== Mitochondrial import receptor subunit TOM70 (TOMM70), Macaca mulatta ==

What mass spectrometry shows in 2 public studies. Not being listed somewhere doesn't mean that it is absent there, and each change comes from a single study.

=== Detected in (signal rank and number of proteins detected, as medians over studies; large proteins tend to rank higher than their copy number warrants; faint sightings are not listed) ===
- frontal pole — #660 of 6000 (1 study)
- supramarginal gyrus — #670 of 6200 (1 study)
- hippocampus — #660 of 5800 (1 study)
- hypothalamus — #690 of 6100 (1 study)
- superior temporal gyrus — #700 of 6000 (1 study)
- primary visual cortex — #390 of 1200 (1 study)
- entorhinal cortex — #440 of 1300 (1 study)
- kidney — #1000 of 5900 (1 study)
- dorsolateral prefrontal cortex — #460 of 1100 (1 study)
- pituitary gland — #1200 of 7200 (1 study)
- liver — #990 of 4900 (1 study)
- adrenal gland — #1300 of 7100 (1 study)
- stomach — #1700 of 6600 (1 study)
- pancreas — #1600 of 5300 (1 study)
- cecum — #1800 of 6500 (1 study)
- spleen — #2100 of 6400 (1 study)
- ileocecum — #2000 of 5300 (1 study)
- skeletal muscle — #1300 of 2000 (1 study)
- thymus — #2400 of 6800 (1 study)
- thyroid gland — #2100 of 5000 (1 study)
- femoral artery — #1700 of 3500 (1 study)
- aortic arch — #2100 of 4800 (1 study)
- ovary — #2300 of 4400 (1 study)
- carotid artery — #2400 of 4500 (1 study)
- uterus — #2600 of 4800 (1 study)